**Rab11 (Rab11) in Drosophila melanogaster [O18335]**

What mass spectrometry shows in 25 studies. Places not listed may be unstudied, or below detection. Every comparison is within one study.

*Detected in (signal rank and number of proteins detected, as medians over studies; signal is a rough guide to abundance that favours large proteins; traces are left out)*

prepupa [no. 290 of 6900 (1 study)]
S2R+ cells [no. 230 of 4200 (1 study)]
larva [no. 280 of 5100 (2 studies, 270 to 280)]
embryo [no. 260 of 1600 (1 study)]
head [no. 570 of 5300 (3 studies, 310 to 900)]
testis [no. 620 of 5700 (1 study)]
flight muscle [no. 420 of 2200 (1 study)]
trachea [no. 280 of 700 (1 study)]
whole body [no. 620 of 3100 (3 studies, 510 to 810)]
midgut [no. 490 of 1400 (3 studies, 310 to 770)]
male accessory gland [no. 540 of 1500 (1 study)]
S2 cells [no. 530 of 1400 (1 study)]
S2 cells (Drosophila melanogaster with Cricket paralysis virus) [no. 530 of 1400 (1 study)]
female reproductive tract [no. 780 of 1700 (1 study)]

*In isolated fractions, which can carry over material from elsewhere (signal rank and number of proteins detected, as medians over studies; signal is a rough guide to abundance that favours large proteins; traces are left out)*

S2 cells, lipid droplets [no. 54 of 4100 (1 study)]
L2-4 cells, membranes [no. 110 of 3900 (1 study)]
L2-4 cells, cytoplasm [no. 140 of 3300 (1 study)]
L2-4 cells, soluble nuclear extract [no. 150 of 3800 (1 study)]
L2-4 cells, final pellet [no. 140 of 3300 (1 study)]
L2-4 cells, chromatin [no. 170 of 3400 (1 study)]
brain, mitochondria [no. 380 of 2000 (1 study)]
Kc167 cells, nucleus [no. 570 of 3600 (1 study)]

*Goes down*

P. entomophila infection (16 h) vs uninfected — dissected guts of adult male Drosophila melanogaster — 1.6x (n=5)
P. entomophila infection (16 h) vs uninfected — dissected guts of adult female Drosophila melanogaster — 1.7x (n=5)

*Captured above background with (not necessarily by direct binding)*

cytosolic V5-TurboID vs lacZ without TurboID — NeutrAvidin pull-downs of biotinylated proteins from fat body of Drosophila melanogaster larvae 6 h after wing imaginal disc ablation — quantified only in cytosolic V5-TurboID (n=3)
cytosolic V5-TurboID vs lacZ without TurboID — NeutrAvidin pull-downs of biotinylated proteins from fat body of Drosophila melanogaster larvae 0 h after wing imaginal disc ablation — quantified only in cytosolic V5-TurboID (n=3)
cytosolic V5-TurboID vs lacZ without TurboID — NeutrAvidin pull-downs of biotinylated proteins from fat body of non-ablated Drosophila melanogaster larvae, sampled at the 0 h time point — quantified only in cytosolic V5-TurboID (n=3)
active TurboID-Rab2 Q65L vs inactive TurboID-Rab2 S20N — streptavidin pull-downs of biotinylated proteins from flies with pan-neuronal expression of TurboID-Rab2 — 2.6x (n=4)
Shu-FLAG pull-down vs luciferase-FLAG pull-down — anti-FLAG pull-downs from Drosophila melanogaster OSCs expressing Shu-FLAG vs anti-FLAG pull-downs from Drosophila melanogaster OSCs expressing luciferase-FLAG — 3x (n=3)

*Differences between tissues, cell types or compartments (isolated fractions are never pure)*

jump muscle vs flight muscle — Drosophila melanogaster — 1.9x lower (n=2)